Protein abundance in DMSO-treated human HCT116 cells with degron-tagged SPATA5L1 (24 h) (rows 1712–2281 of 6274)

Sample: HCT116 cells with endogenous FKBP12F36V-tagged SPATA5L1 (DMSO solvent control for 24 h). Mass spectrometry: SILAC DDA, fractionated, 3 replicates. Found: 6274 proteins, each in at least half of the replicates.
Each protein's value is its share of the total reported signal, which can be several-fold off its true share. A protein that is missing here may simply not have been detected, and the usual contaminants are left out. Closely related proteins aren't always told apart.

rank,gene name,accession,share (ppm)
1712,RSU1,Q15404,96
1713,PTK2,Q05397,95
1714,RAB11FIP1,Q6WKZ4,95
1715,DYNLRB1/DYNLRB2,Q9NP97,95
1716,SRPRB,Q9Y5M8,95
1717,ZNF638,Q14966,95
1718,CRYZ,Q08257,95
1719,LSM1,O15116,95
1720,PLS1,Q14651,95
1721,LGALS3BP,Q08380,95
1722,PYCR2,Q96C36,95
1723,EXOSC6,Q5RKV6,94
1724,SMC4,Q9NTJ3,94
1725,DOHH,Q9BU89,94
1726,DDX10,Q13206,94
1727,SNAP23,O00161,94
1728,NCKAP1,Q9Y2A7,94
1729,IST1,P53990,94
1730,OSBP,P22059,94
1731,GPC1,P35052,94
1732,ATP6V1G1,O75348,93
1733,PPP2R5D,Q14738,93
1734,RFC3,P40938,93
1735,RIDA,P52758,93
1736,CHP1,Q99653,93
1737,RHOG,P84095,93
1738,MCAM,P43121,93
1739,NIPSNAP1,Q9BPW8,93
1740,MRPL4,Q9BYD3,93
1741,UGP2,Q16851,93
1742,PCM1,A0A5H1ZRS1,92
1743,ADNP,Q9H2P0,92
1744,SERPINB9,P50453,92
1745,ECHDC1,Q9NTX5,92
1746,WDR74,Q6RFH5,92
1747,NDUFA12,Q9UI09,92
1748,MRPL37,Q9BZE1,92
1749,WDR77,Q9BQA1,92
1750,DENR,O43583,92
1751,ABCF3,Q9NUQ8,91
1752,CTSB,P07858,91
1753,GDI1,P31150,91
1754,GCSH,P23434,91
1755,RAP2B,P61225,91
1756,PARN,O95453,91
1757,OSTC,Q9NRP0,91
1758,DNAJC3,Q13217,91
1759,ATRX,P46100,90
1760,SMPD4,Q9NXE4,90
1761,SCAMP3,O14828,90
1762,FTL,P02792,90
1763,UBE2Z,Q9H832,90
1764,NOL10,Q9BSC4,90
1765,VAMP8,Q9BV40,90
1766,PALM2AKAP2,Q9Y2D5,90
1767,CLNS1A,P54105,89
1768,PYM1,Q9BRP8,89
1769,PTPN1,P18031,89
1770,AP3S1,Q92572,89
1771,SLC4A1AP,Q9BWU0,89
1772,HIBADH,P31937,89
1773,LARP4,Q71RC2,89
1774,LAMTOR1,Q6IAA8,89
1775,AKAP8,O43823,89
1776,BRAT1,Q6PJG6,89
1777,DCBLD2,Q96PD2,89
1778,LAMTOR5,O43504,89
1779,PDHX,O00330,89
1780,MRPL40,Q9NQ50,89
1781,S100A2,P29034,89
1782,BLVRA,P53004,89
1783,TIMM13,Q9Y5L4,88
1784,ARHGAP18,Q8N392,88
1785,MIPEP,Q99797,88
1786,NIF3L1,Q9GZT8,88
1787,ERC1,Q8IUD2,88
1788,DCAF7,P61962,88
1789,STX12,Q86Y82,88
1790,SLC25A22,Q9H936,88
1791,CIAO1,O76071,88
1792,SMNDC1,O75940,88
1793,NUP160,Q12769,88
1794,PAPOLA,P51003,88
1795,STAM,Q92783,88
1796,INTS1,Q8N201,87
1797,UBFD1,O14562,87
1798,UBQLN4,Q9NRR5,87
1799,DDB2,Q92466,87
1800,GDF15,Q99988,87
1801,LSM3,P62310,87
1802,TCF25,Q9BQ70,87
1803,CPSF7,Q8N684,87
1804,IMPDH1,P20839,87
1805,ACOT13,Q9NPJ3,87
1806,PRPSAP2,O60256,87
1807,CNP,P09543,86
1808,ZC3H15,Q8WU90,86
1809,DDAH2,O95865,86
1810,TPX2,Q9ULW0,86
1811,FIP1L1,Q6UN15,86
1812,ZPR1,O75312,86
1813,CPNE1,Q99829,86
1814,MRPL13,Q9BYD1,86
1815,WBP11,Q9Y2W2,86
1816,VIRMA,Q69YN4,86
1817,MRPS26,Q9BYN8,86
1818,RMDN1,Q96DB5,86
1819,SDAD1,Q9NVU7,86
1820,SPTLC1,O15269,86
1821,ZMPSTE24,O75844,85
1822,TMEM63B,Q5T3F8,85
1823,NUP107,P57740,85
1824,IGF2R,P11717,85
1825,NGDN,Q8NEJ9,85
1826,EHD2,Q9NZN4,85
1827,DDI2,Q5TDH0,85
1828,STX7,O15400,85
1829,PRP4K,Q13523,85
1830,PM20D2,Q8IYS1,85
1831,PIP4K2C,Q8TBX8,85
1832,FTO,Q9C0B1,85
1833,NDUFS6,O75380,85
1834,SPG7,Q9UQ90,85
1835,PPFIA1,Q13136,85
1836,NDUFS5,O43920,84
1837,RUFY1,Q96T51,84
1838,OGFOD1,Q8N543,84
1839,OGT,O15294,84
1840,ARPP19,P56211,84
1841,TTC4,O95801,84
1842,LSG1,Q9H089,84
1843,SUN1,O94901,84
1844,ZNG1A/ZNG1B/ZNG1C/…,Q9BRT8,84
1845,PHPT1,Q9NRX4,84
1846,MRPS16,Q9Y3D3,84
1847,GOLGA5,Q8TBA6,84
1848,DNAJC13,O75165,84
1849,NAA25,Q14CX7,84
1850,NHLRC2,Q8NBF2,84
1851,TXLNG,Q9NUQ3,84
1852,METTL3,Q86U44,84
1853,RBM3,P98179,84
1854,TIAL1,Q01085,84
1855,RPL36AL,Q969Q0,83
1856,PTER,Q96BW5,83
1857,RPS6KA1,Q15418,83
1858,SEC16A,O15027,83
1859,DCAF13,Q9NV06,83
1860,SUCLA2,Q9P2R7,83
1861,UBE2H,P62256,83
1862,CDK12,Q9NYV4,83
1863,CUL2,Q13617,83
1864,CLIC3,O95833,83
1865,UBA5,Q9GZZ9,83
1866,DCAF1,Q9Y4B6,83
1867,TBCE,Q15813,83
1868,NIT2,Q9NQR4,82
1869,CHTOP,Q9Y3Y2,82
1870,CNOT9,Q92600,82
1871,ENY2,Q9NPA8,82
1872,SKIC8,Q9GZS3,82
1873,PPP1R8,Q12972,82
1874,PAFAH1B1,P43034,82
1875,CZIB,Q9NWV4,82
1876,VPS28,Q9UK41,82
1877,KLC2,Q9H0B6,82
1878,HIBCH,Q6NVY1,82
1879,LBR,Q14739,81
1880,LMAN2,Q12907,81
1881,DDX52,Q9Y2R4,81
1882,LSM12,Q3MHD2,81
1883,CSTF2,P33240,81
1884,TPP2,P29144,81
1885,ZW10,O43264,81
1886,FBLL1,A6NHQ2,81
1887,SRPRA,P08240,81
1888,PBK,Q96KB5,81
1889,CISD2,Q8N5K1,81
1890,MRPL47,Q9HD33,81
1891,HBS1L,Q9Y450,81
1892,REPS1,Q96D71,81
1893,GIT1,Q9Y2X7,80
1894,MRPL16,Q9NX20,80
1895,GPRC5A,Q8NFJ5,80
1896,WDR55,Q9H6Y2,80
1897,HTATSF1,O43719,80
1898,VPS37B,Q9H9H4,80
1899,JPT1,Q9UK76,80
1900,DDX51,Q8N8A6,80
1901,AKR1B1,P15121,80
1902,ZC3HAV1,Q7Z2W4,80
1903,CRIP2,P52943,80
1904,RNPS1,Q15287,80
1905,PPIL1,Q9Y3C6,80
1906,ILVBL,A1L0T0,80
1907,AP1M2,Q9Y6Q5,80
1908,NFU1,Q9UMS0,80
1909,SNX6,Q9UNH7,80
1910,NHP2,Q9NX24,80
1911,NXF1,Q9UBU9,80
1912,SLC25A11,Q02978,80
1913,DHX16,O60231,79
1914,UBA3,Q8TBC4,79
1915,NDRG1,Q92597,79
1916,TRAPPC3,O43617,79
1917,KPNA1,P52294,79
1918,SHPK,Q9UHJ6,79
1919,RCN2,Q14257,79
1920,VPS29,Q9UBQ0,79
1921,UBAP2,Q5T6F2,79
1922,NSDHL,Q15738,79
1923,CCDC168,Q8NDH2,79
1924,STRN3,Q13033,78
1925,MRPL46,Q9H2W6,78
1926,ECPAS,Q5VYK3,78
1927,HMGCS1,Q01581,78
1928,FAM83H,Q6ZRV2,78
1929,ALDH4A1,P30038,78
1930,OSBPL8,Q9BZF1,78
1931,PLCB3,Q01970,78
1932,SEC23B,Q15437,78
1933,CMBL,Q96DG6,78
1934,RPAP3,Q9H6T3,78
1935,NSA2,O95478,78
1936,LIG3,P49916,77
1937,THOC2,Q8NI27,77
1938,AGL,P35573,77
1939,COASY,Q13057,77
1940,M6PR,P20645,77
1941,KPNA3,O00505,77
1942,MAD1L1,Q9Y6D9,77
1943,DNAJC11,Q9NVH1,77
1944,PUM1,Q5T1Z4,77
1945,TRIM33,Q9UPN9,77
1946,MRPL43,Q8N983,77
1947,MPI,P34949,77
1948,DOCK7,Q96N67,77
1949,MRPL28,Q13084,77
1950,NCAPH,Q15003,77
1951,KPNA6,O60684,77
1952,NLE1,Q9NVX2,77
1953,PRKACA,P17612,76
1954,ERI1,Q8IV48,76
1955,SEC61A1,P61619,76
1956,BAX,Q07812,76
1957,IGBP1,P78318,76
1958,NDUFA6,P56556,76
1959,MFAP1,P55081,76
1960,HSPA12A,O43301,76
1961,IRF2BPL,Q9H1B7,76
1962,HDAC2,Q92769,76
1963,KIAA1671,Q9BY89,76
1964,COPS7B,Q9H9Q2,76
1965,ICAM1,P05362,76
1966,PPP1R10,Q96QC0,75
1967,MAP2K4,P45985,75
1968,KYAT3,Q6YP21,75
1969,LAMP1,P11279,75
1970,DAZAP1,Q96EP5,75
1971,PODXL,O00592,75
1972,NUP88,Q99567,75
1973,POLR2H,P52434,75
1974,MIA3,Q5JRA6,75
1975,DBT,P11182,75
1976,MPRIP,Q6WCQ1,75
1977,COX7C,P15954,75
1978,SFXN3,Q9BWM7,75
1979,UTP20,O75691,75
1980,PI4K2A,Q9BTU6,75
1981,MAPT,P10636,75
1982,SUMF2,Q8NBJ7,74
1983,DNMBP,Q6XZF7,74
1984,UBE2D3,P61077,74
1985,SWAP70,Q9UH65,74
1986,RPL26L1,Q9UNX3,74
1987,WDR18,Q9BV38,74
1988,NUP85,Q9BW27,74
1989,CUL3,Q13618,74
1990,RCL1,Q9Y2P8,73
1991,MRPL45,Q9BRJ2,73
1992,SYAP1,Q96A49,73
1993,SGPL1,O95470,73
1994,SCAF8,Q9UPN6,73
1995,SNRPF,P62306,73
1996,CLASP1,Q7Z460,73
1997,RRP15,Q9Y3B9,73
1998,ASL,P04424,73
1999,VCPIP1,Q96JH7,73
2000,CHCHD6,Q9BRQ6,73
2001,CRYBG1,Q9Y4K1,73
2002,PBDC1,Q9BVG4,73
2003,ECI2,O75521,73
2004,OSTF1,Q92882,73
2005,RBM15,Q96T37,72
2006,KRAS,P01116,72
2007,HEXIM1,O94992,72
2008,HEBP1,Q9NRV9,72
2009,NDUFC2/NDUFC2-KCTD14,O95298,72
2010,DARS2,Q6PI48,72
2011,GSDMD,P57764,72
2012,YKT6,O15498,72
2013,UACA,Q9BZF9,72
2014,XAB2,Q9HCS7,72
2015,CCDC12,Q8WUD4,72
2016,RAB2A,P61019,72
2017,UPF2,Q9HAU5,72
2018,DHX37,Q8IY37,72
2019,EPS15,P42566,71
2020,GADD45GIP1,Q8TAE8,71
2021,DPY30,Q9C005,71
2022,WDR82,Q6UXN9,71
2023,CHMP4B,Q9H444,71
2024,RRP7A,Q9Y3A4,71
2025,TOP2A,P11388,71
2026,ELP1,O95163,71
2027,GNPDA1,P46926,71
2028,CTBP2,P56545,70
2029,PHF5A,Q7RTV0,70
2030,POLA1,P09884,70
2031,AASDHPPT,Q9NRN7,70
2032,SURF6,O75683,70
2033,NUDCD1,Q96RS6,70
2034,SH3GLB2,Q9NR46,70
2035,GAK,O14976,70
2036,ATG3,Q9NT62,70
2037,PRKRA,O75569,70
2038,CLPB,Q9H078,70
2039,CPSF2,Q9P2I0,70
2040,DAG1,Q14118,70
2041,ARFGAP1,Q8N6T3,69
2042,DDRGK1,Q96HY6,69
2043,CISD1,Q9NZ45,69
2044,NFS1,Q9Y697,69
2045,WDR5,P61964,69
2046,PPIH,O43447,69
2047,WDR75,Q8IWA0,69
2048,MPP7,Q5T2T1,69
2049,ATP13A1,Q9HD20,69
2050,MARK2,Q7KZI7,69
2051,ATXN2,Q99700,69
2052,MIX23,Q4VC31,69
2053,POLDIP2,Q9Y2S7,69
2054,MRPS9,P82933,68
2055,PCBD1,P61457,68
2056,TM9SF2,Q99805,68
2057,GGCT,O75223,68
2058,BIRC6,Q9NR09,68
2059,PSMG1,O95456,68
2060,USP9X,Q93008,68
2061,IRGQ,Q8WZA9,68
2062,S100A14,Q9HCY8,68
2063,PML,P29590,68
2064,ASRGL1,Q7L266,68
2065,BAIAP2L1,Q9UHR4,68
2066,AAMP,Q13685,68
2067,ARIH1,Q9Y4X5,68
2068,LLGL2,Q6P1M3,68
2069,MEMO1,Q9Y316,67
2070,COX17,Q14061,67
2071,SNX9,Q9Y5X1,67
2072,LRRC1,Q9BTT6,67
2073,GNS,P15586,67
2074,NCAPD2,Q15021,67
2075,NDUFB9,Q9Y6M9,67
2076,TRIM4,Q9C037,67
2077,AQR,O60306,67
2078,YAP1,P46937,67
2079,PAK4,O96013,67
2080,SDSL,Q96GA7,67
2081,EIF4G3,A0A0U1RQK7,67
2082,ZC3H11A,O75152,67
2083,CHAMP1,Q96JM3,66
2084,JMJD6,Q6NYC1,66
2085,SCYL1,Q96KG9,66
2086,NDUFAF2,Q8N183,66
2087,XRCC1,F5H8D7,66
2088,FBXO2,Q9UK22,66
2089,UTP25,Q68CQ4,66
2090,LYPLA1,O75608,66
2091,GGH,Q92820,66
2092,SLX9,Q9NSI2,66
2093,ZNF558,Q96NG5,66
2094,DNAJA4,Q8WW22,66
2095,ARF5,P84085,66
2096,PRIM2,P49643,66
2097,NDUFS8,O00217,65
2098,HMGN4,O00479,65
2099,AP2M1,Q96CW1,65
2100,COPS5,Q92905,65
2101,LEMD2,Q8NC56,65
2102,ZNRD2,O60232,65
2103,HSPA14,Q0VDF9,65
2104,NPC2,P61916,65
2105,CLIP2,Q9UDT6,65
2106,CCNT1,O60563,65
2107,PIR,O00625,65
2108,KIF2A,O00139,65
2109,CEP131,Q9UPN4,64
2110,GCLM,P48507,64
2111,STRN,O43815,64
2112,MMTAG2,Q9BU76,64
2113,UBL4A,P11441,64
2114,PMM2,O15305,64
2115,MRPS2,Q9Y399,64
2116,DNAJC2,Q99543,64
2117,TACO1,Q9BSH4,64
2118,HGH1,Q9BTY7,64
2119,SRPK1,Q96SB4,64
2120,GTF3C4,Q9UKN8,64
2121,UBR5,O95071,64
2122,NOL7,Q9UMY1,64
2123,ACOX1,Q15067,64
2124,GMPPB,Q9Y5P6,64
2125,SLTM,Q9NWH9,64
2126,CNBP,P62633,63
2127,SMAP,O00193,63
2128,TFCP2,Q12800,63
2129,THOC6,Q86W42,63
2130,TPM1,H7BYY1,63
2131,ARPC2,O15144,63
2132,IL18,Q14116,63
2133,UBE2G2,P60604,63
2134,RBBP6,Q7Z6E9,63
2135,FASTKD2,Q9NYY8,63
2136,OAS3,Q9Y6K5,63
2137,ARPC4,P59998,63
2138,PPP4R2,Q9NY27,63
2139,FXR2,P51116,63
2140,LUC7L,Q9NQ29,62
2141,CDC42BPB,Q9Y5S2,62
2142,CALB2,P22676,62
2143,SEC24B,O95487,62
2144,CASP8,Q14790,62
2145,MYDGF,Q969H8,62
2146,HK2,P52789,62
2147,RELA,Q04206,62
2148,PKP2,Q99959,62
2149,PPP4R3A,Q6IN85,62
2150,SPATS2,Q86XZ4,62
2151,CRLF3,Q8IUI8,62
2152,CASP7,P55210,62
2153,NELFE,P18615,62
2154,ASAH1,Q13510,61
2155,MCU,Q8NE86,61
2156,PDIA5,Q14554,61
2157,CHMP1A,F5H875,61
2158,PEA15,Q15121,61
2159,TRIOBP,Q9H2D6,61
2160,CPSF3,Q9UKF6,61
2161,MRPL9,Q9BYD2,61
2162,ABHD17A,Q96GS6,61
2163,BMI1,P35226,61
2164,CDK5RAP3,Q96JB5,61
2165,WTAP,Q15007,61
2166,LLPH,Q9BRT6,61
2167,SCD,O00767,61
2168,PAXX,Q9BUH6,61
2169,GOPC,Q9HD26,60
2170,SLC25A13,Q9UJS0,60
2171,UFL1,O94874,60
2172,TBC1D4,O60343,60
2173,PPAN,Q9NQ55,60
2174,CWF19L1,Q69YN2,60
2175,UBE2S,Q16763,60
2176,COLGALT1,Q8NBJ5,60
2177,FAT1,Q14517,60
2178,DHRS7,Q9Y394,60
2179,SEC11A,P67812,60
2180,VAC14,Q08AM6,60
2181,AGPAT5,Q9NUQ2,60
2182,PDCD2L,Q9BRP1,60
2183,USP15,Q9Y4E8,60
2184,UBAP1,Q9NZ09,59
2185,NAPG,Q99747,59
2186,ZNF326,Q5BKZ1,59
2187,HCCS,P53701,59
2188,ELP3,Q9H9T3,59
2189,RNF2,Q99496,59
2190,PRCC,Q92733,59
2191,PPP2R1B,P30154,59
2192,SEC24C,P53992,59
2193,RAB35,Q15286,59
2194,ABCC1,P33527,59
2195,DIS3L2,Q8IYB7,59
2196,RAD21,O60216,59
2197,MTX1,Q13505,59
2198,MBNL2,A0A7P0T9I3,59
2199,SPATS2L,Q9NUQ6,59
2200,WBP4,O75554,59
2201,C2orf72,A6NCS6,59
2202,NEK9,Q8TD19,58
2203,SUPV3L1,Q8IYB8,58
2204,MRPS5,P82675,58
2205,NDUFA7,O95182,58
2206,CARHSP1,Q9Y2V2,58
2207,MRM3,Q9HC36,58
2208,LSM6,P62312,58
2209,MED12,Q93074,58
2210,NOP53,Q9NZM5,58
2211,RIOX2,Q8IUF8,58
2212,SUGP2,Q8IX01,58
2213,MTPN,P58546,58
2214,BID,P55957,58
2215,TRIP11,Q15643,58
2216,SNCG,O76070,58
2217,LLGL1,Q15334,57
2218,HSPA13,P48723,57
2219,CELF1,Q92879,57
2220,TIMM9,Q9Y5J7,57
2221,RAI14,Q9P0K7,57
2222,RDH11,Q8TC12,57
2223,ARMT1,Q9H993,57
2224,PALS2,Q9NZW5,57
2225,DHODH,Q02127,57
2226,GOLGA2,Q08379,57
2227,SUPT4H1,P63272,57
2228,RETSAT,Q6NUM9,57
2229,MRPS28,Q9Y2Q9,57
2230,MYO1E,Q12965,57
2231,ISY1,Q9ULR0,57
2232,MRPL19,P49406,57
2233,DYNC1LI2,O43237,57
2234,SLC19A1,P41440,57
2235,PPIE,Q9UNP9,56
2236,EIF2B1,Q14232,56
2237,CTU2,Q2VPK5,56
2238,POLR2J/POLR2J3/POLR2J2,P52435,56
2239,NUCKS1,Q9H1E3,56
2240,DR1,Q01658,56
2241,PRPF38B,Q5VTL8,56
2242,ADISSP,Q9GZN8,56
2243,FN3KRP,Q9HA64,56
2244,FAM114A1,Q8IWE2,56
2245,HSBP1,O75506,56
2246,IMPA1,P29218,56
2247,POLR1E,Q9GZS1,56
2248,ARPC5,O15511,56
2249,MEX3D,Q86XN8,56
2250,EXOSC2,Q13868,56
2251,SH3KBP1,Q96B97,56
2252,RAD23A,P54725,56
2253,GTF2E1,P29083,56
2254,HDDC2,Q7Z4H3,55
2255,AHCYL1,O43865,55
2256,TYMS,P04818,55
2257,TFIP11,Q9UBB9,55
2258,CTSZ,Q9UBR2,55
2259,CLPTM1,O96005,55
2260,GATAD2A,Q86YP4,55
2261,TIGAR,Q9NQ88,55
2262,RAB18,Q9NP72,55
2263,SDCBP,O00560,55
2264,ALPP,P05187,55
2265,LYN,P07948,55
2266,LZTFL1,Q9NQ48,54
2267,TEX10,Q9NXF1,54
2268,GTSF1,Q8WW33,54
2269,TAF4,O00268,54
2270,NOM1,Q5C9Z4,54
2271,PARVA,Q9NVD7,54
2272,SMYD5,Q6GMV2,54
2273,FOXK2,Q01167,54
2274,LAMP2,P13473,54
2275,UCK2,Q9BZX2,54
2276,SCYL2,Q6P3W7,54
2277,AGO2,Q9UKV8,54
2278,MRPL57,Q9BQC6,54
2279,RPF1,Q9H9Y2,54
2280,PDPR,Q8NCN5,54
2281,SMARCB1,Q12824,54